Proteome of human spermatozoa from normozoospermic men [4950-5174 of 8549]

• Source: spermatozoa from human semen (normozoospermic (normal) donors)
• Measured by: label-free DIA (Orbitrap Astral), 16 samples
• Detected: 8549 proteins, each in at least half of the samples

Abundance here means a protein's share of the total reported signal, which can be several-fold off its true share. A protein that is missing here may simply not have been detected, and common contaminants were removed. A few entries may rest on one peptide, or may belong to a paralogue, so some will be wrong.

4950. CDS1 Phosphatidate cytidylyltransferase 1	13 ppm
4951. BAHCC1 BAH and coiled-coil domain-containing protein 1	13 ppm, detected in 14 of 16
4952. LARP4B La-related protein 4B	13 ppm
4953. PXMP2 Peroxisomal membrane protein 2	13 ppm
4954. OSBPL8 Oxysterol-binding protein-related protein 8	13 ppm
4955. FBXO22 F-box only protein 22	13 ppm
4956. PLA2G4B Cytosolic phospholipase A2 beta	13 ppm, detected in 15 of 16
4957. OTUD6B Deubiquitinase OTUD6B	13 ppm
4958. MROH9 Maestro heat-like repeat-containing protein family member 9	13 ppm
4959. SCGB2A1 Mammaglobin-B	13 ppm, detected in 13 of 16
4960. TUBB4A Tubulin beta-4A chain	13 ppm
4961. SLC7A6 Y+L amino acid transporter 2	13 ppm
4962. CADPS2 Calcium-dependent secretion activator 2	13 ppm
4963. NTN1 Netrin-1	13 ppm, detected in 15 of 16
4964. APOBEC3F DNA dC->dU-editing enzyme APOBEC-3F	13 ppm
4965. SMARCA5 SWI/SNF-related matrix-associated actin-dependent regulator of chromatin subfamily A member 5	13 ppm
4966. CLCA1 Calcium-activated chloride channel regulator 1	13 ppm, detected in 11 of 16
4967. ARHGEF18 Rho guanine nucleotide exchange factor 18	13 ppm
4968. TMCO4 Transmembrane and coiled-coil domain-containing protein 4	13 ppm
4969. PFDN6 Prefoldin subunit 6	13 ppm
4970. AFTPH Aftiphilin	13 ppm
4971. TRA2B Transformer-2 protein homolog beta	13 ppm
4972. RPS28 Small ribosomal subunit protein eS28	13 ppm, detected in 15 of 16
4973. CHGB Secretogranin-1	13 ppm
4974. PLOD2 Procollagen-lysine,2-oxoglutarate 5-dioxygenase 2	13 ppm
4975. FAM135A Protein FAM135A	13 ppm
4976. CHST7 Carbohydrate sulfotransferase 7	13 ppm, detected in 9 of 16
4977. SLC1A4 Neutral amino acid transporter A	13 ppm
4978. MTARC2 Mitochondrial amidoxime reducing component 2	13 ppm
4979. XIRP2 Xin actin-binding repeat-containing protein 2	13 ppm
4980. PSMB9 Proteasome subunit beta type-9	13 ppm
4981. SLC25A26 Mitochondrial S-adenosylmethionine carrier protein	13 ppm
4982. SH3BGRL2 SH3 domain-binding glutamic acid-rich-like protein 2	13 ppm
4983. MTURN Maturin	13 ppm
4984. KATNA1 Katanin p60 ATPase-containing subunit A1	13 ppm
4985. RFFL E3 ubiquitin-protein ligase rififylin	13 ppm
4986. AKAP12 A-kinase anchor protein 12	13 ppm
4987. NBEAL2 Neurobeachin-like protein 2	13 ppm
4988. SLC16A3 Monocarboxylate transporter 4	13 ppm
4989. THBS1 Thrombospondin-1	13 ppm
4990. NOB1 RNA-binding protein NOB1	13 ppm
4991. ERN1 Serine/threonine-protein kinase/endoribonuclease IRE1	12 ppm
4992. ANKMY2 Ankyrin repeat and MYND domain-containing protein 2	12 ppm
4993. TSPAN31 Tetraspanin-31	12 ppm
4994. MTHFD1L Monofunctional C1-tetrahydrofolate synthase, mitochondrial	12 ppm
4995. IKBKG NF-kappa-B essential modulator	12 ppm
4996. SET Protein SET	12 ppm
4997. RNASE3 Eosinophil cationic protein	12 ppm, detected in 15 of 16
4998. SFRP5 Secreted frizzled-related protein 5	12 ppm
4999. MTM1 Myotubularin	12 ppm
5000. KRAS GTPase KRas	12 ppm
5001. CTSA Lysosomal protective protein	12 ppm
5002. SLC34A2 Sodium-dependent phosphate transport protein 2B	12 ppm
5003. KCMF1 E3 ubiquitin-protein ligase KCMF1	12 ppm
5004. PELP1 Proline-, glutamic acid- and leucine-rich protein 1	12 ppm
5005. PRKG2 cGMP-dependent protein kinase 2	12 ppm
5006. EMC2 ER membrane protein complex subunit 2	12 ppm
5007. CLEC3B Tetranectin	12 ppm
5008. SH3GL2 Endophilin-A1	12 ppm
5009. P4HA1 Prolyl 4-hydroxylase subunit alpha-1	12 ppm
5010. DYNLRB1 Dynein light chain roadblock-type 1	12 ppm
5011. AP1S3 AP-1 complex subunit sigma-3	12 ppm
5012. PDE8B High affinity cAMP-specific and IBMX-insensitive 3',5'-cyclic phosphodiesterase 8B	12 ppm
5013. PRKAR1B cAMP-dependent protein kinase type I-beta regulatory subunit	12 ppm, detected in 15 of 16
5014. MFN2 Mitofusin-2	12 ppm
5015. MAP3K2 Mitogen-activated protein kinase kinase kinase 2	12 ppm
5016. ANKRD42 Ankyrin repeat domain-containing protein 42	12 ppm
5017. DIPK2A Divergent protein kinase domain 2A	12 ppm
5018. GNAI1 Guanine nucleotide-binding protein G(i) subunit alpha-1	12 ppm, detected in 15 of 16
5019. TAPT1 Transmembrane anterior posterior transformation protein 1 homolog	12 ppm
5020. CHERP Calcium homeostasis endoplasmic reticulum protein	12 ppm
5021. NUDT15 Nucleotide triphosphate diphosphatase NUDT15	12 ppm
5022. TNFSF10 Tumor necrosis factor ligand superfamily member 10	12 ppm
5023. SLC16A7 Monocarboxylate transporter 2	12 ppm
5024. RGPD2 RANBP2-like and GRIP domain-containing protein 2	12 ppm
5025. BAIAP2L1 BAR/IMD domain-containing adapter protein 2-like 1	12 ppm
5026. ATPAF2 ATP synthase mitochondrial F1 complex assembly factor 2	12 ppm
5027. TM6SF1 Transmembrane 6 superfamily member 1	12 ppm
5028. TIMM10B Mitochondrial import inner membrane translocase subunit Tim10 B	12 ppm, detected in 15 of 16
5029. EEF1AKMT2 EEF1A lysine methyltransferase 2	12 ppm
5030. APOL2 Apolipoprotein L2	12 ppm
5031. AGO3 Protein argonaute-3	12 ppm
5032. MTNAP1 Mitochondrial nucleoid-associated protein 1	12 ppm
5033. LDLRAD4 Low-density lipoprotein receptor class A domain-containing protein 4	12 ppm
5034. MAD2L2 Mitotic spindle assembly checkpoint protein MAD2B	12 ppm
5035. PLCD1 1-phosphatidylinositol 4,5-bisphosphate phosphodiesterase delta-1	12 ppm
5036. ANO6 Anoctamin-6	12 ppm
5037. OARD1 ADP-ribose glycohydrolase OARD1	12 ppm
5038. CD37 Leukocyte antigen CD37	12 ppm
5039. SUCO SUN domain-containing ossification factor	12 ppm
5040. DDX42 ATP-dependent RNA helicase DDX42	12 ppm
5041. TSR2 Pre-rRNA-processing protein TSR2 homolog	12 ppm, detected in 12 of 16
5042. KLHL22 Kelch-like protein 22	12 ppm
5043. PHAF1 Phagosome assembly factor 1	12 ppm
5044. MXRA7 Matrix-remodeling-associated protein 7	12 ppm
5045. GOSR2 Golgi SNAP receptor complex member 2	12 ppm
5046. MEA1 Male-enhanced antigen 1	12 ppm, detected in 15 of 16
5047. TRAPPC2/TRAPPC2B Trafficking protein particle complex subunit 2	12 ppm
5048. CD44 CD44 antigen	12 ppm
5049. MCM5 DNA replication licensing factor MCM5	12 ppm
5050. MYEF2 Myelin expression factor 2	12 ppm
5051. SYMPK Symplekin	12 ppm
5052. FLNA Filamin-A	12 ppm
5053. SFXN2 Sideroflexin-2	12 ppm
5054. C20orf96 Uncharacterized protein C20orf96	12 ppm
5055. LGMN Legumain	12 ppm
5056. NAA20 N-alpha-acetyltransferase 20	12 ppm
5057. GPR108 Protein GPR108	12 ppm
5058. SARG Specifically androgen-regulated gene protein	12 ppm
5059. MBLAC2 Acyl-coenzyme A thioesterase MBLAC2	12 ppm
5060. PARP12 Protein mono-ADP-ribosyltransferase PARP12	12 ppm
5061. FBXL20 F-box/LRR-repeat protein 20	12 ppm
5062. TPCN1 Two pore channel protein 1	12 ppm
5063. KLHL36 Kelch-like protein 36	12 ppm
5064. UBE2G1 Ubiquitin-conjugating enzyme E2 G1	12 ppm
5065. B4GALNT3 Beta-1,4-N-acetylgalactosaminyltransferase 3	12 ppm
5066. SOX30 Transcription factor SOX-30	12 ppm, detected in 14 of 16
5067. TDP2 Tyrosyl-DNA phosphodiesterase 2	12 ppm
5068. TTI1 TELO2-interacting protein 1 homolog	12 ppm
5069. DESI2 Deubiquitinase DESI2	12 ppm
5070. HNRNPH3 Heterogeneous nuclear ribonucleoprotein H3	12 ppm
5071. ENTPD6 Ectonucleoside triphosphate diphosphohydrolase 6	12 ppm
5072. ANGPT1 Angiopoietin-1	12 ppm
5073. CXorf38 Uncharacterized protein CXorf38	12 ppm
5074. MMGT1 ER membrane protein complex subunit 5	12 ppm
5075. CCDC127 Coiled-coil domain-containing protein 127	12 ppm
5076. SRSF4 Serine/arginine-rich splicing factor 4	12 ppm
5077. CBL E3 ubiquitin-protein ligase CBL	12 ppm
5078. WDR88 WD repeat-containing protein 88	12 ppm
5079. VPS37B Vacuolar protein sorting-associated protein 37B	12 ppm
5080. SNRPD1 Small nuclear ribonucleoprotein Sm D1	12 ppm
5081. AAGAB Alpha- and gamma-adaptin-binding protein p34	12 ppm
5082. ULK3 Serine/threonine-protein kinase ULK3	12 ppm
5083. LRRC8D Volume-regulated anion channel subunit LRRC8D	12 ppm, detected in 15 of 16
5084. DENND3 DENN domain-containing protein 3	12 ppm
5085. RWDD4 RWD domain-containing protein 4	12 ppm
5086. MAN1B1 Endoplasmic reticulum mannosyl-oligosaccharide 1,2-alpha-mannosidase	12 ppm
5087. HNRNPDL Heterogeneous nuclear ribonucleoprotein D-like	12 ppm
5088. NADK NAD kinase	12 ppm
5089. IREB2 Iron-responsive element-binding protein 2	12 ppm
5090. TMEM81 Transmembrane protein 81	12 ppm
5091. RTN4IP1 NAD(P)H oxidoreductase RTN4IP1, mitochondrial	12 ppm
5092. GOLPH3 Golgi phosphoprotein 3	12 ppm
5093. ANP32B Acidic leucine-rich nuclear phosphoprotein 32 family member B	12 ppm
5094. TPD52L2 Tumor protein D54	12 ppm
5095. MCM6 DNA replication licensing factor MCM6	12 ppm
5096. WDR6 tRNA (34-2'-O)-methyltransferase regulator WDR6	12 ppm
5097. RAB24 Ras-related protein Rab-24	12 ppm
5098. CALD1 Caldesmon	12 ppm, detected in 14 of 16
5099. FBXL8 F-box/LRR-repeat protein 8	12 ppm
5100. ARMH2 Armadillo-like helical domain-containing protein 2	12 ppm
5101. ANKRD44 Serine/threonine-protein phosphatase 6 regulatory ankyrin repeat subunit B	12 ppm
5102. ARRDC1 Arrestin domain-containing protein 1	12 ppm
5103. NCAPD3 Condensin-2 complex subunit D3	12 ppm
5104. CFC1B/CFC1 Cryptic family protein 1B	12 ppm, detected in 15 of 16
5105. POLR2H DNA-directed RNA polymerases I, II, and III subunit RPABC3	12 ppm
5106. CRYBG1 Beta/gamma crystallin domain-containing protein 1	12 ppm
5107. NCK1 SH2/SH3 adapter protein NCK1	12 ppm
5108. IFI16 Gamma-interferon-inducible protein 16	12 ppm, detected in 14 of 16
5109. BCL10 B-cell lymphoma/leukemia 10	12 ppm
5110. MAN2B1 Lysosomal alpha-mannosidase	12 ppm
5111. DICER1 Endoribonuclease Dicer	12 ppm
5112. SELENOI Ethanolaminephosphotransferase 1	12 ppm
5113. PSPC1 Paraspeckle component 1	12 ppm
5114. TMEM114 Transmembrane protein 114	12 ppm, detected in 14 of 16
5115. TPGS2 Tubulin polyglutamylase complex subunit 2	12 ppm, detected in 15 of 16
5116. HK2 Hexokinase-2	12 ppm
5117. AKR1B10 Aldo-keto reductase family 1 member B10	12 ppm
5118. TMPRSS4 Transmembrane protease serine 4	12 ppm, detected in 15 of 16
5119. AUP1 Lipid droplet-regulating VLDL assembly factor AUP1	12 ppm
5120. SEC24A Protein transport protein Sec24A	12 ppm
5121. SAE1 SUMO-activating enzyme subunit 1	12 ppm
5122. MAP4 Microtubule-associated protein 4	12 ppm
5123. MMP9 Matrix metalloproteinase-9	12 ppm, detected in 15 of 16
5124. SYNJ1 Synaptojanin-1	12 ppm
5125. RFC5 Replication factor C subunit 5	12 ppm
5126. FNBP1L Formin-binding protein 1-like	12 ppm
5127. RPS21 Small ribosomal subunit protein eS21	12 ppm
5128. HMGB1 High mobility group protein B1	12 ppm
5129. UQCC6 Ubiquinol-cytochrome c reductase complex assembly factor 6	12 ppm, detected in 15 of 16
5130. AHNAK2 Protein AHNAK2	12 ppm, detected in 9 of 16
5131. TNFAIP8 Tumor necrosis factor alpha-induced protein 8	12 ppm
5132. TMEM31 Transmembrane protein 31	12 ppm
5133. HPS6 BLOC-2 complex member HPS6	12 ppm
5134. DTD1 D-aminoacyl-tRNA deacylase 1	12 ppm
5135. SNU13 NHP2-like protein 1	12 ppm
5136. POTEI POTE ankyrin domain family member I	12 ppm
5137. PAMR1 Inactive serine protease PAMR1	12 ppm, detected in 11 of 16
5138. SNX33 Sorting nexin-33	12 ppm
5139. APIP Methylthioribulose-1-phosphate dehydratase	12 ppm
5140. FSCB Fibrous sheath CABYR-binding protein	12 ppm
5141. FCER1G High affinity immunoglobulin epsilon receptor subunit gamma	12 ppm
5142. STAG3 Cohesin subunit SA-3	12 ppm
5143. EPB41L3 Band 4.1-like protein 3	12 ppm
5144. B3GNT5 Lactosylceramide 1,3-N-acetyl-beta-D-glucosaminyltransferase	12 ppm
5145. PIGG GPI ethanolamine phosphate transferase 2, catalytic subunit	12 ppm
5146. TMEM63C Osmosensitive cation channel TMEM63C	12 ppm
5147. PTTG1IP Pituitary tumor-transforming gene 1 protein-interacting protein	12 ppm
5148. MRPL1 Large ribosomal subunit protein uL1m	12 ppm
5149. ORMDL2 ORM1-like protein 2	12 ppm, detected in 15 of 16
5150. RRAGA Ras-related GTP-binding protein A	12 ppm
5151. PINK1 Serine/threonine-protein kinase PINK1, mitochondrial	12 ppm
5152. ERH Enhancer of rudimentary homolog	12 ppm
5153. CTDP1 RNA polymerase II subunit A C-terminal domain phosphatase	12 ppm
5154. ORC5 Origin recognition complex subunit 5	12 ppm
5155. TRIP4 Activating signal cointegrator 1	12 ppm
5156. LRRC14 Leucine-rich repeat-containing protein 14	12 ppm
5157. GLB1L3 Beta-galactosidase-1-like protein 3	12 ppm, detected in 14 of 16
5158. NMT2 Glycylpeptide N-tetradecanoyltransferase 2	12 ppm
5159. LAMTOR5 Ragulator complex protein LAMTOR5	12 ppm
5160. TRPM8 Transient receptor potential cation channel subfamily M member 8	12 ppm
5161. KIF1B Kinesin-like protein KIF1B	12 ppm
5162. TMEM165 Putative divalent cation/proton antiporter TMEM165	12 ppm
5163. SOSTDC1 Sclerostin domain-containing protein 1	12 ppm, detected in 15 of 16
5164. CC2D1A Coiled-coil and C2 domain-containing protein 1A	12 ppm
5165. TM7SF3 Transmembrane 7 superfamily member 3	12 ppm
5166. DHX36 ATP-dependent DNA/RNA helicase DHX36	12 ppm
5167. RNF40 E3 ubiquitin-protein ligase BRE1B	12 ppm
5168. KIF23 Kinesin-like protein KIF23	12 ppm
5169. FER1L6 Fer-1-like protein 6	12 ppm
5170. UBE2Q1 Ubiquitin-conjugating enzyme E2 Q1	12 ppm
5171. CTAGE1 cTAGE family member 2	12 ppm
5172. SERPINB1 Leukocyte elastase inhibitor	12 ppm
5173. RPAP2 Putative RNA polymerase II subunit B1 CTD phosphatase RPAP2	12 ppm
5174. LDAF1 Lipid droplet assembly factor 1	12 ppm